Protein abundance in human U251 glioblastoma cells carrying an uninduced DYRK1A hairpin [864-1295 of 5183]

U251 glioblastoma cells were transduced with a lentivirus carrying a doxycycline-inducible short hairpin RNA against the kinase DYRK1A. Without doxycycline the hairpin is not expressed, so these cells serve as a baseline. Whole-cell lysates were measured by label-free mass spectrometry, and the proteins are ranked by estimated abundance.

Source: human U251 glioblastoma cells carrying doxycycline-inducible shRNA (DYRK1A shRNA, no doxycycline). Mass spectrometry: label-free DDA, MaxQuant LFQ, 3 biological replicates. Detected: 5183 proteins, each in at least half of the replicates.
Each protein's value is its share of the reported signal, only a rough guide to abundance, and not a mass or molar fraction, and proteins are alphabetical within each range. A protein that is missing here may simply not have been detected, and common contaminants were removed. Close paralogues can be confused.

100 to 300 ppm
gene	protein
ACAA2	3-ketoacyl-CoA thiolase, mitochondrial
ACIN1	Apoptotic chromatin condensation inducer in the nucleus
ACO1	Cytoplasmic aconitate hydratase
ACOX1	Peroxisomal acyl-coenzyme A oxidase 1
ACP1	Low molecular weight phosphotyrosine protein phosphatase
ACSL4	Long-chain-fatty-acid--CoA ligase 4
ACTL6A	Actin-like protein 6A
ADAM10	Disintegrin and metalloproteinase domain-containing protein 10
ADAR	Double-stranded RNA-specific adenosine deaminase
ADD1	Alpha-adducin
ADK	Adenosine kinase
ADSL	Adenylosuccinate lyase
ADSS2	Adenylosuccinate synthetase isozyme 2
AGK	Acylglycerol kinase, mitochondrial
AHCYL2	Adenosylhomocysteinase 3
AHSA1	Activator of 90 kDa heat shock protein ATPase homolog 1
AIF1L	Allograft inflammatory factor 1-like
AIMP1	Aminoacyl tRNA synthase complex-interacting multifunctional protein 1
AK3	GTP:AMP phosphotransferase AK3, mitochondrial
AK4	Adenylate kinase 4, mitochondrial
AKAP9	A-kinase anchor protein 9
AKR7A2	Aflatoxin B1 aldehyde reductase member 2
ALDH1A3	Retinaldehyde dehydrogenase 3
ALDH9A1	4-trimethylaminobutyraldehyde dehydrogenase
ANKFY1	Rabankyrin-5
ANP32B	Acidic leucine-rich nuclear phosphoprotein 32 family member B
ANP32E	Acidic leucine-rich nuclear phosphoprotein 32 family member E
ANXA11	Annexin A11
ANXA3	Annexin A3
AP1M1	AP-1 complex subunit mu-1
AP2M1	AP-2 complex subunit mu
AP3B1	AP-3 complex subunit beta-1
AP3D1	AP-3 complex subunit delta-1
APEX1	DNA repair nuclease/redox regulator APEX1
APRT	Adenine phosphoribosyltransferase
ARHGEF1	Rho guanine nucleotide exchange factor 1
ARL6IP5	PRA1 family protein 3
ARL8A	ADP-ribosylation factor-like protein 8A
ARPC3	Actin-related protein 2/3 complex subunit 3
ASAH1	Acid ceramidase
ATAD3A	ATPase family AAA domain-containing protein 3A
ATP5F1C	ATP synthase F(1) complex subunit gamma, mitochondrial
ATP5IF1	ATPase inhibitor, mitochondrial
ATP5PD	ATP synthase peripheral stalk subunit d, mitochondrial
ATP6V1C1	V-type proton ATPase subunit C 1
BAZ1B	Tyrosine-protein kinase BAZ1B
BCAM	Basal cell adhesion molecule
BLVRA	Biliverdin reductase A
BOLA2	BolA-like protein 2
BTF3	Transcription factor BTF3
BTF3L4	Transcription factor BTF3 homolog 4
BUB3	Mitotic checkpoint protein BUB3
BZW1	eIF5-mimic protein 2
CAP2	Adenylyl cyclase-associated protein 2
CARS1	Cysteine--tRNA ligase, cytoplasmic
CBR3	Carbonyl reductase [NADPH] 3
CBX1	Chromobox protein homolog 1
CBX3	Chromobox protein homolog 3
CCAR1	Cell division cycle and apoptosis regulator protein 1
CCAR2	Cell cycle and apoptosis regulator protein 2
CD63	CD63 antigen
CD70	CD70 antigen
CDC5L	Cell division cycle 5-like protein
CDH2	Cadherin-2
CDK5	Cyclin-dependent kinase 5
CHCHD3	MICOS complex subunit MIC19
CHMP4B	Charged multivesicular body protein 4b
CHORDC1	Cysteine and histidine-rich domain-containing protein 1
CIAPIN1	Anamorsin
CIRBP	Cold-inducible RNA-binding protein
CKB	Creatine kinase B-type
CLINT1	Clathrin interactor 1
CLIP1	CAP-Gly domain-containing linker protein 1
CLTB	Clathrin light chain B
COL12A1	Collagen alpha-1(XII) chain
COMT	Catechol O-methyltransferase
COPG2	Coatomer subunit gamma-2
COPS2	COP9 signalosome complex subunit 2
COPS3	COP9 signalosome complex subunit 3
COPS4	COP9 signalosome complex subunit 4
COX5A	Cytochrome c oxidase subunit 5A, mitochondrial
COX5B	Cytochrome c oxidase subunit 5B, mitochondrial
COX6B1	Cytochrome c oxidase subunit 6B1
CPD	Carboxypeptidase D
CPT1A	Carnitine O-palmitoyltransferase 1, liver isoform
CRAT	Carnitine O-acetyltransferase
CRIP2	Cysteine-rich protein 2
CRK	Adapter molecule crk
CSNK2A1/CSNK2A3	Casein kinase II subunit alpha
CSNK2A2	Casein kinase II subunit alpha'
CSNK2B	Casein kinase II subunit beta
CTBP1	C-terminal-binding protein 1
CTSL	Procathepsin L
CUL1	Cullin-1
CYB5B	Cytochrome b5 type B
CYC1	Cytochrome c1, heme protein, mitochondrial
CYCS	Cytochrome c
DAZAP1	DAZ-associated protein 1
DBN1	Drebrin
DCBLD2	Discoidin, CUB and LCCL domain-containing protein 2
DDAH1	N(G),N(G)-dimethylarginine dimethylaminohydrolase 1
DDX21	Nucleolar RNA helicase 2
DDX46	Probable ATP-dependent RNA helicase DDX46
DECR1	2,4-dienoyl-CoA reductase [(3E)-enoyl-CoA-producing], mitochondrial
DEK	Protein DEK
DHX30	ATP-dependent RNA helicase DHX30
DLAT	Dihydrolipoyllysine-residue acetyltransferase component of pyruvate dehydrogenase complex, mitochondrial
DLG1	Disks large homolog 1
DNAJB1	DnaJ homolog subfamily B member 1
DNAJC7	DnaJ homolog subfamily C member 7
DNAJC8	DnaJ homolog subfamily C member 8
DNM1L	Dynamin-1-like protein
DNMT1	DNA (cytosine-5)-methyltransferase 1
DOCK7	Dedicator of cytokinesis protein 7
DPP7	Dipeptidyl peptidase 2
DPY30	Protein dpy-30 homolog
DYNC1I2	Cytoplasmic dynein 1 intermediate chain 2
DYNLL1	Dynein light chain 1, cytoplasmic
EDC4	Enhancer of mRNA-decapping protein 4
EDF1	Endothelial differentiation-related factor 1
EEF1E1	Eukaryotic translation elongation factor 1 epsilon-1
EFEMP1	EGF-containing fibulin-like extracellular matrix protein 1
EFHD2	EF-hand domain-containing protein D2
EIF1/EIF1B	Eukaryotic translation initiation factor 1
EIF2A	Eukaryotic translation initiation factor 2A
EIF2AK2	Interferon-induced, double-stranded RNA-activated protein kinase
EIF3H	Eukaryotic translation initiation factor 3 subunit H
EIF3J	Eukaryotic translation initiation factor 3 subunit J
EIF4A2	Eukaryotic initiation factor 4A-II
EIF4B	Eukaryotic translation initiation factor 4B
EIF4E	Eukaryotic translation initiation factor 4E
EIF4G2	Eukaryotic translation initiation factor 4 gamma 2
EIF5	Eukaryotic translation initiation factor 5
EIF6	Eukaryotic translation initiation factor 6
ELAC2	Zinc phosphodiesterase ELAC protein 2
ELOB	Elongin-B
EMC1	ER membrane protein complex subunit 1
EMD	Emerin
ERO1A	ERO1-like protein alpha
ERP29	Endoplasmic reticulum resident protein 29
ESD	S-formylglutathione hydrolase
ESYT1	Extended synaptotagmin-1
ESYT2	Extended synaptotagmin-2
ETFB	Electron transfer flavoprotein subunit beta
EXOC3	Exocyst complex component 3
EXOC4	Exocyst complex component 4
FABP7	Fatty acid-binding protein, brain
FAF2	FAS-associated factor 2
FAH	Fumarylacetoacetase
FAM114A1	Protein NOXP20
FAM3C	Protein FAM3C
FAU	Ubiquitin-like FUBI-ribosomal protein eS30 fusion protein
FBL	rRNA 2'-O-methyltransferase fibrillarin
FBLN1	Fibulin-1
FDPS	Farnesyl pyrophosphate synthase
FHL1	Four and a half LIM domains protein 1
FHL2	Four and a half LIM domains protein 2
FKBP10	Peptidyl-prolyl cis-trans isomerase FKBP10
FKBP3	Peptidyl-prolyl cis-trans isomerase FKBP3
FTO	Alpha-ketoglutarate-dependent dioxygenase FTO
FUS	RNA-binding protein FUS
GBF1	Golgi-specific brefeldin A-resistance guanine nucleotide exchange factor 1
GEMIN5	Gem-associated protein 5
GET3	ATPase GET3
GFUS	GDP-L-fucose synthase
GLS	Glutaminase kidney isoform, mitochondrial
GNA11	Guanine nucleotide-binding protein subunit alpha-11
GNAS	Guanine nucleotide-binding protein G(s) subunit alpha isoforms XLas
GNPDA1	Glucosamine-6-phosphate deaminase 1
GOLGA4	Golgin subfamily A member 4
GPC1	Glypican-1
GPC4	Glypican-4
GPS1	COP9 signalosome complex subunit 1
GPX1	Glutathione peroxidase 1
GPX4	Phospholipid hydroperoxide glutathione peroxidase GPX4
GRB2	Growth factor receptor-bound protein 2
GRSF1	G-rich sequence factor 1
GSS	Glutathione synthetase
GSTM2	Glutathione S-transferase Mu 2
GUSB	Beta-glucuronidase
H2AC18/H2AC20	Histone H2A type 2-A
HACD3	Very-long-chain (3R)-3-hydroxyacyl-CoA dehydratase 3
HCFC1	Host cell factor 1
HEATR1	HEAT repeat-containing protein 1
HLA-B	HLA class I histocompatibility antigen, B alpha chain
HM13	Signal peptide peptidase
HNRNPH3	Heterogeneous nuclear ribonucleoprotein H3
HP1BP3	Heterochromatin protein 1-binding protein 3
HPCAL1	Hippocalcin-like protein 1
HSD17B12	Very-long-chain 3-oxoacyl-CoA reductase
IDH2	Isocitrate dehydrogenase [NADP], mitochondrial
IDH3B	Isocitrate dehydrogenase [NAD] subunit beta, mitochondrial
IFI16	Gamma-interferon-inducible protein 16
IGF2BP2	Insulin-like growth factor 2 mRNA-binding protein 2
IGFBP7	Insulin-like growth factor-binding protein 7
ITPA	Inosine triphosphate pyrophosphatase
ITPR3	Inositol 1,4,5-trisphosphate-gated calcium channel ITPR3
KCTD12	BTB/POZ domain-containing protein KCTD12
KHDRBS1	KH domain-containing, RNA-binding, signal transduction-associated protein 1
KLC2	Kinesin light chain 2
LACTB	Serine beta-lactamase-like protein LACTB, mitochondrial
LETM1	Mitochondrial proton/calcium exchanger protein
LIMA1	LIM domain and actin-binding protein 1
LMCD1	LIM and cysteine-rich domains protein 1
LPP	Lipoma-preferred partner
LRPAP1	Alpha-2-macroglobulin receptor-associated protein
LSS	Lanosterol synthase
MAP2K1	Dual specificity mitogen-activated protein kinase kinase 1
MAP2K2	Dual specificity mitogen-activated protein kinase kinase 2
MAPK1	Mitogen-activated protein kinase 1
MAT2B	Methionine adenosyltransferase 2 subunit beta
MCCC2	Methylcrotonoyl-CoA carboxylase beta chain, mitochondrial
MGST3	Glutathione S-transferase 3, mitochondrial
MKI67	Proliferation marker protein Ki-67
MLEC	Malectin
MMS19	MMS19 nucleotide excision repair protein homolog
MOGS	Mannosyl-oligosaccharide glucosidase
MOXD1	DBH-like monooxygenase protein 1
MPRIP	Myosin phosphatase Rho-interacting protein
MRC2	C-type mannose receptor 2
MSH6	DNA mismatch repair protein Msh6
MSI2	RNA-binding protein Musashi homolog 2
MT-CO2	Cytochrome c oxidase subunit 2
MYDGF	Myeloid-derived growth factor
MYH14	Myosin-14
MYO18A	Unconventional myosin-XVIIIa
NAA15	N-alpha-acetyltransferase 15, NatA auxiliary subunit
NAE1	NEDD8-activating enzyme E1 regulatory subunit
NAXE	NAD(P)H-hydrate epimerase
NCKAP1	Nck-associated protein 1
NDUFA13	NADH dehydrogenase [ubiquinone] 1 alpha subcomplex subunit 13
NDUFA8	NADH dehydrogenase [ubiquinone] 1 alpha subcomplex subunit 8
NOP56	Nucleolar protein 56
NOP58	Nucleolar protein 58
NPTN	Neuroplastin
NRDC	Nardilysin
NT5C2	Cytosolic purine 5'-nucleotidase
NUDT21	Cleavage and polyadenylation specificity factor subunit 5
NUDT4B/NUDT4	Diphosphoinositol polyphosphate phosphohydrolase NUDT4B
NUDT5	ADP-sugar pyrophosphatase
NUP155	Nuclear pore complex protein Nup155
NUP214	Nuclear pore complex protein Nup214
NUP62	Nuclear pore glycoprotein p62
OGA	Protein O-GlcNAcase
OXSR1	Serine/threonine-protein kinase OSR1
P4HA2	Prolyl 4-hydroxylase subunit alpha-2
PALLD	Palladin
PARP14	Protein mono-ADP-ribosyltransferase PARP14
PCYT1A	Choline-phosphate cytidylyltransferase A
PDAP1	28 kDa heat- and acid-stable phosphoprotein
PDHA1	Pyruvate dehydrogenase E1 component subunit alpha, somatic form, mitochondrial
PDLIM5	PDZ and LIM domain protein 5
PDS5B	Sister chromatid cohesion protein PDS5 homolog B
PDXK	Pyridoxal kinase
PEG10	Retrotransposon-derived protein PEG10
PFDN2	Prefoldin subunit 2
PFDN5	Prefoldin subunit 5
PFDN6	Prefoldin subunit 6
PFKM	ATP-dependent 6-phosphofructokinase, muscle type
PGM3	Phosphoacetylglucosamine mutase
PICALM	Phosphatidylinositol-binding clathrin assembly protein
PIPOX	Peroxisomal sarcosine oxidase
PIR	Pirin
PITPNB	Phosphatidylinositol transfer protein beta isoform
PITRM1	Presequence protease, mitochondrial
PLAA	Phospholipase A-2-activating protein
PML	Protein PML
PNP	Purine nucleoside phosphorylase
PNPO	Pyridoxine-5'-phosphate oxidase
POLR2B	DNA-directed RNA polymerase II subunit RPB2
POLR2H	DNA-directed RNA polymerases I, II, and III subunit RPABC3
POR	NADPH--cytochrome P450 reductase
PPAT	Amidophosphoribosyltransferase
PPM1G	Protein phosphatase 1G
PPP5C	Serine/threonine-protein phosphatase 5
PPP6R3	Serine/threonine-protein phosphatase 6 regulatory subunit 3
PPT1	Palmitoyl-protein thioesterase 1
PRCP	Lysosomal Pro-X carboxypeptidase
PRKACA	cAMP-dependent protein kinase catalytic subunit alpha
PRNP	Major prion protein
PRPF6	Pre-mRNA-processing factor 6
PRRC2C	Protein PRRC2C
PSIP1	PC4 and SFRS1-interacting protein
PSMB6	Proteasome subunit beta type-6
PSMB7	Proteasome subunit beta type-7
PSMD10	26S proteasome non-ATPase regulatory subunit 10
PSMD4	26S proteasome non-ATPase regulatory subunit 4
PSMD5	26S proteasome non-ATPase regulatory subunit 5
PSPH	Phosphoserine phosphatase
PTK7	Inactive tyrosine-protein kinase 7
PTMA	Prothymosin alpha
PTPA	Serine/threonine-protein phosphatase 2A activator
PTPN1	Tyrosine-protein phosphatase non-receptor type 1
PTPN11	Tyrosine-protein phosphatase non-receptor type 11
PTPN12	Tyrosine-protein phosphatase non-receptor type 12
PTPN23	Tyrosine-protein phosphatase non-receptor type 23
PYGL	Glycogen phosphorylase, liver form
QKI	KH domain-containing RNA-binding protein QKI
RAB32	Ras-related protein Rab-32
RAB4A	Ras-related protein Rab-4A
RAD50	DNA repair protein RAD50
RAI14	Ankycorbin
RALY	RNA-binding protein Raly
RBM39	RNA-binding protein 39
RCC1	Regulator of chromosome condensation
REEP5	Receptor expression-enhancing protein 5
RFC2	Replication factor C subunit 2
RHEB	GTP-binding protein Rheb
RNF213	E3 ubiquitin-protein ligase RNF213
RO60	RNA-binding protein RO60
ROCK2	Rho-associated protein kinase 2
RPL28	Large ribosomal subunit protein eL28
RPL29	Large ribosomal subunit protein eL29
RPL34	Large ribosomal subunit protein eL34
RPL35	Large ribosomal subunit protein uL29
RPL36	Large ribosomal subunit protein eL36
RPL37A	Large ribosomal subunit protein eL43
RPL38	Large ribosomal subunit protein eL38
RPS26/RPS26P11	Small ribosomal subunit protein eS26
RPS29	Small ribosomal subunit protein uS14
RTN3	Reticulon-3
S100A16	Protein S100-A16
SAE1	SUMO-activating enzyme subunit 1
SAFB	Scaffold attachment factor B1
SAMHD1	Deoxynucleoside triphosphate triphosphohydrolase SAMHD1
SAR1A	Small COPII coat GTPase SAR1A
SARNP	SAP domain-containing ribonucleoprotein
SBDS	Ribosome maturation protein SBDS
SCAMP3	Secretory carrier-associated membrane protein 3
SDCBP	Syntenin-1
SDF4	45 kDa calcium-binding protein
SEC23A	Protein transport protein Sec23A
SEC23B	Protein transport protein Sec23B
SEC24C	Protein transport protein Sec24C
SF1	Splicing factor 1
SF3A1	Splicing factor 3A subunit 1
SF3A3	Splicing factor 3A subunit 3
SFXN1	Sideroflexin-1
SFXN3	Sideroflexin-3
SH3BGRL	Adapter SH3BGRL
SH3GLB1	Endophilin-B1
SKIC8	Superkiller complex protein 8
SLC16A1	Monocarboxylate transporter 1
SLC25A11	Mitochondrial 2-oxoglutarate/malate carrier protein
SLC2A1	Solute carrier family 2, facilitated glucose transporter member 1
SLC4A2	Anion exchange protein 2
SMARCA5	SWI/SNF-related matrix-associated actin-dependent regulator of chromatin subfamily A member 5
SMARCC2	SWI/SNF complex subunit SMARCC2
SNRPA	U1 small nuclear ribonucleoprotein A
SNRPA1	U2 small nuclear ribonucleoprotein A'
SNRPB/SNRPN	Small nuclear ribonucleoprotein-associated proteins B and B'
SNRPD2	Small nuclear ribonucleoprotein Sm D2
SNRPG/SNRPGP15	Small nuclear ribonucleoprotein G
SNX1	Sorting nexin-1
SNX3	Sorting nexin-3
SNX5	Sorting nexin-5
SPAG9	C-Jun-amino-terminal kinase-interacting protein 4
SRM	Spermidine synthase
SRP14	Signal recognition particle 14 kDa protein
SRP9	Signal recognition particle 9 kDa protein
SRRM2	Serine/arginine repetitive matrix protein 2
SRRT	Serrate RNA effector molecule homolog
SRSF2	Serine/arginine-rich splicing factor 2
SSR4	Translocon-associated protein subunit delta
SSRP1	FACT complex subunit SSRP1
STAU1	Double-stranded RNA-binding protein Staufen homolog 1
STOML2	Stomatin-like protein 2, mitochondrial
STT3B	Dolichyl-diphosphooligosaccharide--protein glycosyltransferase subunit STT3B
SUB1	Activated RNA polymerase II transcriptional coactivator p15
SUCLG1	Succinate--CoA ligase [ADP/GDP-forming] subunit alpha, mitochondrial
SUCLG2	Succinate--CoA ligase [GDP-forming] subunit beta, mitochondrial
SUMF2	Inactive C-alpha-formylglycine-generating enzyme 2
SUMO2	Small ubiquitin-related modifier 2
SURF4	Surfeit locus protein 4
SWAP70	Switch-associated protein 70
TAOK1	Serine/threonine-protein kinase TAO1
TARDBP	TAR DNA-binding protein 43
TBCB	Tubulin-folding cofactor B
TBCD	Tubulin-specific chaperone D
TCOF1	Treacle protein
TFG	Protein TFG
THOP1	Thimet oligopeptidase
THRAP3	Thyroid hormone receptor-associated protein 3
TLN2	Talin-2
TM9SF2	Transmembrane 9 superfamily member 2
TMED10	Transmembrane emp24 domain-containing protein 10
TMED9	Transmembrane emp24 domain-containing protein 9
TMEM14C	Transmembrane protein 14C
TMEM245	Transmembrane protein 245
TMOD3	Tropomodulin-3
TMPO	Lamina-associated polypeptide 2, isoform alpha
TMX1	Thioredoxin-related transmembrane protein 1
TNKS1BP1	182 kDa tankyrase-1-binding protein
TNPO3	Transportin-3
TOMM40	Mitochondrial import receptor subunit TOM40 homolog
TOMM70	Mitochondrial import receptor subunit TOM70
TOP1	DNA topoisomerase 1
TOP2A	DNA topoisomerase 2-alpha
TOP2B	DNA topoisomerase 2-beta
TP53BP1	TP53-binding protein 1
TPD52	Tumor protein D52
TPM2	Tropomyosin beta chain
TPMT	Thiopurine S-methyltransferase
TPP1	Tripeptidyl-peptidase 1
TRA2B	Transformer-2 protein homolog beta
TRIM2	Tripartite motif-containing protein 2
TRIP6	Thyroid receptor-interacting protein 6
TUBA4A	Tubulin alpha-4A chain
TUBB4A	Tubulin beta-4A chain
TXLNA	Alpha-taxilin
TXNDC12	Thioredoxin domain-containing protein 12
TXNL1	Thioredoxin-like protein 1
TYMS	Thymidylate synthase
U2AF1	Splicing factor U2AF 35 kDa subunit
UBA3	NEDD8-activating enzyme E1 catalytic subunit
UBAP2L	Ubiquitin-associated protein 2-like
UBE2I	SUMO-conjugating enzyme UBC9
UBE2K	Ubiquitin-conjugating enzyme E2 K
UBE2M	NEDD8-conjugating enzyme Ubc12
UBE2O	(E3-independent) E2 ubiquitin-conjugating enzyme
UBE3C	Ubiquitin-protein ligase E3C
UBXN1	UBX domain-containing protein 1
UGDH	UDP-glucose 6-dehydrogenase
UQCRFS1/UQCRFS1P1	Cytochrome b-c1 complex subunit Rieske, mitochondrial
UROD	Uroporphyrinogen decarboxylase
USP7	Ubiquitin carboxyl-terminal hydrolase 7
VASP	Vasodilator-stimulated phosphoprotein
VBP1	Prefoldin subunit 3
VDAC3	Non-selective voltage-gated ion channel VDAC3
VLDLR	Very low-density lipoprotein receptor
WARS1	Tryptophan--tRNA ligase, cytoplasmic
ZC3HAV1	Zinc finger CCCH-type antiviral protein 1